**Arabidopsis thaliana LEA14 – Probable desiccation-related protein LEA14**

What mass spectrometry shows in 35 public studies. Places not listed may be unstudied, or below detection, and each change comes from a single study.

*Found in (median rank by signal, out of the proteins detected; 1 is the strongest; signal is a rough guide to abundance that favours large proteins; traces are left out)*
  leaf trichomes: rank 340 of 940 (1 study)
  seed: rank 450 of 1400 (3 studies, 440 to 680)
  dry seed: rank 810 of 2800 (1 study)
  leaf: rank 780 of 2600 (5 studies, 640 to 1800)
  root: rank 1600 of 6600 (5 studies, 1100 to 2500)
  shoot: rank 1800 of 6100 (2 studies, 830 to 2800)
  leaf epidermis: rank 1400 of 3700 (1 study)
  seedling: rank 1800 of 5000 (10 studies, middle half 1600 to 2500)
  whole plant: rank 2000 of 4600 (5 studies, 1100 to 3800)
  leaf epidermis (Arabidopsis thaliana with Fusarium graminearum): rank 2000 of 3600 (1 study)
  cultured cells: rank 2100 of 3500 (1 study)

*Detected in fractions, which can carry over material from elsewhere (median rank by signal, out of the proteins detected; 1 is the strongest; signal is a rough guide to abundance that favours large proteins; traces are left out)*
  seed, monosomes: rank 270 of 6300 (1 study)
  seed, polysomes: rank 490 of 5300 (1 study)
  cell suspension culture, soluble fraction: rank 820 of 6000 (1 study)
  chloroplasts: rank 1100 of 3700 (1 study)

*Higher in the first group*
  gnat7 knockout vs wild type — rosette leaves of 7-week-old Arabidopsis thaliana Col-0 plants grown in short days — 1.6x (n=4)
  Cvi-0 vs Col-0, imbibed seeds, monosomal fraction — seeds of Arabidopsis thaliana accession Cvi-0 vs seeds of Arabidopsis thaliana accession Col-0 — 15x (n=3)
  Cvi-0 vs Col-0, imbibed seeds, polysomal fraction — seeds of Arabidopsis thaliana accession Cvi-0 vs seeds of Arabidopsis thaliana accession Col-0 — 17x (n=3)
  24 h white light vs 0 h (etiolated) — whole seedlings of Arabidopsis thaliana Col-0 grown 3 days in the dark — 1.6x (n=3)
  72 h white light vs 0 h (etiolated) — whole seedlings of Arabidopsis thaliana Col-0 grown 3 days in the dark — 1.6x (n=3)
  96 h white light vs 0 h (etiolated) — whole seedlings of Arabidopsis thaliana Col-0 grown 3 days in the dark — 1.7x (n=3)
  150 mM NaCl for 2 days vs untreated, in Col-0 — seedlings of Arabidopsis thaliana Col-0 — 1.9x (n=3)
  var1-1 mutant vs wild type, under cold stress at 12 °C — whole Arabidopsis thaliana plants — 1.8x (n=3)
  carbon starvation vs control with carbon, in atg5 knockout — Arabidopsis thaliana plants — 2.7x (n=4)
  carbon starvation vs control with carbon, in atg7 knockout — Arabidopsis thaliana plants — 5.9x (n=4)
  carbon starvation vs control with carbon, in atg8 nine-gene mutant — Arabidopsis thaliana plants — 31x (n=4)

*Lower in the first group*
  phosphate vs phosphate-starved — Arabidopsis thaliana suspension cell cultures — 1.5x (n=4)
  imbibed (48 h) vs after-ripened seeds, monosomal fraction — seeds of Arabidopsis thaliana accession Col-0 — 8.4x (n=3)
  imbibed (48 h) vs freshly harvested seeds, polysomal fraction — seeds of Arabidopsis thaliana accession Col-0 — 5.3x (n=3)
  48 h phosphate resupply vs continued phosphate starvation — shoots of Arabidopsis thaliana seedlings — 2.9x (n=4)

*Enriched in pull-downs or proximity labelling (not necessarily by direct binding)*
  BIN2-YFP-TurboID vs YFP-YFP-TurboID proximity labeling — transgenic Arabidopsis thaliana seedlings expressing TurboID fusions, grown 16 days on 14N or 15N medium — 4.3x (n=2)